# LPS 24:3

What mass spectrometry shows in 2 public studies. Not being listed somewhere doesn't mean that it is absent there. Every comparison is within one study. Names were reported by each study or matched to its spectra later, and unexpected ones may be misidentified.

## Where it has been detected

- epididymal adipose tissue (Mus musculus) | 1 study
- cerebral cortex (Mus musculus) | 1 study
- liver (Mus musculus) | 1 study
- skeletal muscle (Mus musculus) | 1 study